Srp68 Signal recognition particle subunit SRP68, Mus musculus (entries 1 to 192 of 384)

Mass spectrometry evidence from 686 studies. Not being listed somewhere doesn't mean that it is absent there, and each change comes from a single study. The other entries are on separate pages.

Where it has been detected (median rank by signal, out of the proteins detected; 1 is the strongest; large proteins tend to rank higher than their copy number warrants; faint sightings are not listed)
- lacrimal gland — rank 150 of 1500 (1 study)
- pancreas — rank 270 of 4800 (4 studies, 230 to 360)
- LLC cells — rank 360 of 5500 (1 study)
- Paneth cells (Mus musculus with Salmonella enterica) — rank 340 of 4600 (1 study)
- activated CD4+ T cells — rank 360 of 4600 (2 studies, 350 to 370)
- pancreatic islets — rank 420 of 5700 (6 studies, 250 to 960)
- B16 cells — rank 420 of 5600 (1 study)
- Paneth cells — rank 400 of 4600 (1 study)
- mini-oocytes — rank 490 of 6000 (1 study)
- spinal cord neural stem cells — rank 460 of 5400 (1 study)
- submandibular gland — rank 400 of 3900 (1 study)
- naive CD4+ T cells — rank 390 of 3500 (4 studies, 300 to 1200)
- lung fibroblasts — rank 560 of 7100 (1 study)
- B16-F10 cells — rank 570 of 7400 (1 study)
- NSC-34 cells — rank 560 of 6300 (1 study)
- lymph node T cells — rank 630 of 7000 (1 study)
- intestinal crypt (Paneth cell-enriched) — rank 240 of 1000 (1 study)
- embryo head — rank 690 of 7400 (1 study)
- fetal liver HSPCs — rank 510 of 3800 (1 study)
- LM3 cells — rank 660 of 5800 (1 study)
- blood progenitor cells — rank 800 of 8300 (1 study)
- spermatocytes — rank 750 of 7000 (1 study)
- N9 microglia — rank 730 of 6300 (1 study)
- E0771 cells — rank 720 of 6000 (1 study)
- intestinal crypts — rank 590 of 3800 (2 studies, 490 to 690)
- cortical neurons (Mus musculus with West Nile virus) — rank 670 of 4800 (1 study)
- anterior presomitic mesoderm — rank 850 of 7500 (1 study)
- spinal cord stem cell cultures — rank 700 of 4900 (1 study)
- somites — rank 870 of 7500 (1 study)
- posterior presomitic mesoderm — rank 880 of 7400 (1 study)
- Th2 cells — rank 860 of 7200 (2 studies, 820 to 910)
- Ba/F3 cells — rank 720 of 4900 (3 studies, 470 to 720)
- cytotoxic T cells — rank 840 of 6600 (5 studies, 550 to 870)
- hematopoietic progenitor cells — rank 860 of 6600 (1 study)
- diaphragm — rank 840 of 6100 (1 study)
- KP-1 cells — rank 650 of 3600 (1 study)
- head — rank 820 of 5800 (1 study)
- MutuDC cells — rank 870 of 6400 (1 study)
- MPC3 cells — rank 550 of 2500 (1 study)
- preCFU-E bone marrow progenitors — rank 740 of 4400 (1 study)
- tenocytes — rank 900 of 6200 (1 study)
- hepatoma cells — rank 1100 of 8600 (1 study)
- fibroblasts — rank 920 of 6400 (2 studies, 890 to 940)
- ML-1 cells — rank 960 of 7000 (1 study)
- activated B cells — rank 1000 of 7800 (2 studies, 970 to 1100)
- colon epithelium (Mus musculus with Citrobacter rodentium) — rank 930 of 6300 (1 study)
- inhibitory forebrain neurons — rank 730 of 3800 (1 study)
- blood basophils — rank 730 of 3700 (1 study)
- Neuro-2a cells — rank 870 of 5200 (4 studies, 640 to 1300)
- forebrain excitatory neurons — rank 830 of 4700 (1 study)
- forebrain — rank 1100 of 7600 (1 study)
- muscle satellite cells — rank 640 of 2700 (1 study)
- RAW264.7 cells (Mus musculus with Streptococcus suis) — rank 660 of 2800 (1 study)
- osteoclasts — rank 730 of 3400 (1 study)
- induced regulatory T cells — rank 770 of 3800 (1 study)
- KPK cells — rank 760 of 3700 (1 study)
- AML cells — rank 940 of 5600 (1 study)
- bone marrow monocytes — rank 810 of 4100 (1 study)
- gastric epithelial cells — rank 850 of 4400 (1 study)
- Pfa1 cells — rank 820 of 4100 (1 study)
- Th17 cells — rank 880 of 4600 (2 studies, 740 to 1000)
- sublingual gland — rank 810 of 3900 (1 study)
- preMegE bone marrow progenitors — rank 850 of 4200 (1 study)
- gastruloids — rank 920 of 5000 (1 study)
- thymus — rank 1200 of 7800 (3 studies, 840 to 2200)
- naive CD8+ T cells — rank 910 of 4700 (2 studies, 810 to 1000)
- spinal cord macrophages — rank 1200 of 8400 (1 study)
- spermatogonia — rank 1000 of 5900 (2 studies, 980 to 1100)
- colonic mucus — rank 530 of 1500 (1 study)
- skin fibroblasts — rank 1000 of 5400 (1 study)
- MH22a cells — rank 1100 of 6300 (1 study)
- cortical astrocytes — rank 860 of 3900 (2 studies, 780 to 940)
- cancer-associated fibroblasts — rank 1000 of 5500 (1 study)
- T cells — rank 1100 of 6100 (3 studies, 960 to 1100)
- CD8+ T cells — rank 1100 of 6500 (15 studies, middle half 940 to 1400)
- C2C12 cells — rank 1100 of 6100 (2 studies, 840 to 1400)
- neocortex — rank 1000 of 5100 (1 study)
- spleen B cells — rank 1100 of 5900 (2 studies, 1000 to 1200)
- reticulocytes — rank 650 of 2000 (1 study)
- liver sinusoidal endothelial cells — rank 1200 of 6500 (1 study)
- alveolar type 2 cells — rank 900 of 3700 (1 study)
- bone marrow — rank 1200 of 6200 (3 studies, 1100 to 2000)
- bEnd.3 cells — rank 1100 of 5300 (2 studies, 1000 to 1100)
- iKras PDAC cells — rank 1100 of 5100 (1 study)
- B cells — rank 1200 of 6000 (3 studies, 1100 to 1700)
- kidney glomerulus — rank 1400 of 8800 (1 study)
- ileum — rank 1200 of 6100 (1 study)
- MEF cells — rank 1100 of 5100 (1 study)
- embryonic stem cells — rank 1100 of 4900 (26 studies, middle half 880 to 1300)
- embryonic cerebral cortex — rank 1200 of 6200 (2 studies, 920 to 1500)
- BV-2 cells — rank 1200 of 6000 (5 studies, 970 to 1500)
- pre-B cells — rank 850 of 3100 (1 study)
- pancreatic cancer organoids — rank 1100 of 5100 (1 study)
- embryonic fibroblasts — rank 1100 of 4800 (26 studies, middle half 810 to 1200)
- T-cell blasts — rank 1000 of 4100 (1 study)
- primary neurons — rank 1500 of 9200 (1 study)
- lineage-negative bone marrow cells — rank 990 of 4000 (1 study)
- CD4+ T cells — rank 1300 of 6600 (8 studies, middle half 940 to 1400)
- γδT17 cells — rank 1200 of 6100 (1 study)
- pancreatic epithelial cells — rank 1200 of 5400 (1 study)
- alveolar macrophages — rank 1000 of 4000 (1 study)
- NIH-3T3 cells — rank 1100 of 4600 (8 studies, middle half 800 to 1300)
- kidney medullary cells — rank 1000 of 4200 (1 study)
- sperm — rank 1000 of 4200 (1 study)
- neural progenitor cells — rank 1100 of 4600 (2 studies, 980 to 1200)
- retinal progenitor cells — rank 1100 of 4700 (1 study)
- neural stem cells — rank 1000 of 4000 (3 studies, 920 to 1600)
- microglia — rank 1300 of 6000 (9 studies, middle half 1200 to 1300)
- bone marrow pro/pre-B cells — rank 1100 of 4200 (1 study)
- glomeruli — rank 1600 of 9700 (1 study)
- primary hepatocytes — rank 1200 of 4900 (2 studies, 970 to 1400)
- mIMCD-3 cells — rank 1200 of 5100 (2 studies, 910 to 1400)
- cardiac endothelial cells — rank 780 of 2100 (1 study)
- prostate — rank 930 of 3100 (2 studies, 830 to 1000)
- liver — rank 1200 of 4800 (86 studies, middle half 820 to 1500)
- dorsal root ganglion — rank 1500 of 7900 (3 studies, 410 to 1800)
- tail tendon — rank 820 of 2300 (1 study)
- activated T cells — rank 830 of 2300 (1 study)
- intestinal organoids — rank 1200 of 4600 (3 studies, 770 to 1600)
- cortical thymic epithelial cells — rank 950 of 2900 (1 study)
- Hoxb8-FL cells — rank 890 of 2600 (1 study)
- BMA3.1A7 cells — rank 1300 of 5500 (1 study)
- mast cells — rank 1400 of 6600 (1 study)
- neural retina — rank 1400 of 6200 (2 studies, 1200 to 1600)
- RAW264.7 cells — rank 1300 of 5100 (4 studies, 1000 to 1500)
- MIN6 cells — rank 1300 of 5600 (2 studies, 360 to 2300)
- peritoneal exudate cells — rank 1200 of 4700 (1 study)
- lung tumor — rank 1300 of 5000 (2 studies, 640 to 1900)
- bone marrow-derived dendritic cells (Mus musculus with Murine coronavirus) — rank 900 of 2600 (1 study)
- IMG microglial cells — rank 1600 of 7700 (2 studies, 1500 to 1600)
- cultured microglia — rank 1500 of 7000 (1 study)
- hepatocytes — rank 1100 of 3900 (5 studies, 620 to 1900)
- proximal colon — rank 1400 of 5900 (1 study)
- spleen — rank 1400 of 6300 (12 studies, middle half 1300 to 1800)
- Hoxb8 progenitor cells — rank 1200 of 4800 (1 study)
- bone marrow-derived dendritic cells — rank 960 of 2900 (2 studies, 510 to 1400)
- colon epithelial cells — rank 1200 of 4700 (5 studies, 1000 to 1800)
- pericytes — rank 1300 of 5000 (1 study)
- 3T3-L1 adipocytes — rank 1000 of 3000 (1 study)
- paw skin — rank 1500 of 6900 (2 studies, 1500 to 1600)
- stomach — rank 1600 of 7700 (3 studies, 1500 to 2300)
- CGR8 cells — rank 1400 of 6000 (1 study)
- preosteoclasts — rank 1400 of 5600 (1 study)
- activated splenocytes — rank 1300 of 5000 (1 study)
- leukemia stem cells — rank 1500 of 6100 (2 studies, 1300 to 1600)
- kidney tubules — rank 1500 of 6100 (2 studies)
- intestine — rank 1600 of 7600 (3 studies, 750 to 3600)
- immortalized macrophages — rank 1100 of 3400 (2 studies)
- distal colon — rank 1500 of 6000 (1 study)
- liver endothelial cells — rank 1200 of 4100 (1 study)
- subcutaneous adipose tissue — rank 1800 of 8700 (1 study)
- small cell lung cancer cells — rank 1500 of 5700 (1 study)
- muscle stem cells — rank 1500 of 5900 (2 studies)
- intestinal villus — rank 630 of 1000 (1 study)
- peritoneal macrophages — rank 1600 of 6800 (1 study)
- heart left ventricle — rank 1400 of 5000 (3 studies, 1100 to 2100)
- cortical neurons — rank 1400 of 5200 (8 studies, middle half 1000 to 1800)
- midbrain — rank 1400 of 5100 (1 study)
- primary myoblasts — rank 1400 of 5000 (2 studies, 1300 to 1600)
- podocytes — rank 1500 of 5500 (2 studies, 1300 to 1700)
- hippocampal neurons — rank 1700 of 7300 (2 studies)
- CLU177 cells — rank 1300 of 4100 (1 study)
- cardiac outflow tract — rank 1600 of 6200 (1 study)
- ovary — rank 1700 of 6900 (2 studies)
- thoracic aorta — rank 1800 of 7900 (1 study)
- mammary tumor cells — rank 1100 of 2700 (1 study)
- back skin — rank 1200 of 3600 (1 study)
- natural killer cells — rank 1400 of 4600 (2 studies, 890 to 1900)
- AML12 cells — rank 1300 of 4100 (3 studies, 1300 to 1400)
- reprogrammed hepatocytes — rank 1300 of 3800 (1 study)
- neuroblastoma tumor — rank 1900 of 8200 (2 studies, 1200 to 2700)
- thalamus — rank 2000 of 8800 (1 study)
- lung neutrophils — rank 1300 of 4000 (2 studies, 1200 to 1500)
- type II pneumocytes — rank 860 of 1600 (1 study)
- macrophages — rank 1600 of 5500 (2 studies, 1600 to 1700)
- right atrium — rank 1600 of 5500 (2 studies, 1500 to 1800)
- Pfa1 embryonic fibroblasts — rank 970 of 1900 (1 study)
- CT26 cells — rank 1000 of 2100 (1 study)
- prefrontal cortex — rank 1700 of 5600 (4 studies, 1600 to 2000)
- glomerular endothelial cells — rank 1400 of 4000 (1 study)
- gastrocnemius muscle — rank 1400 of 4100 (3 studies, 360 to 1800)
- synovial fluid cells — rank 1300 of 3100 (1 study)
- cultured hippocampal neurons — rank 1500 of 4400 (1 study)
- bone marrow inflammatory monocytes — rank 1900 of 6700 (1 study)
- left atrium — rank 1700 of 5300 (2 studies, 1500 to 1800)
- blood myeloid cells — rank 1800 of 6000 (1 study)
- testis — rank 1700 of 5200 (9 studies, middle half 1000 to 1800)
- colon — rank 1400 of 3400 (11 studies, middle half 1200 to 1500)
- lung adenocarcinoma cells — rank 1700 of 5500 (1 study)
- Hoxb8-derived neutrophils — rank 1500 of 3900 (1 study)
- full-grown oocytes — rank 1400 of 3800 (2 studies, 1100 to 1800)
- bone marrow-derived macrophages — rank 1400 of 3600 (13 studies, middle half 1100 to 1600)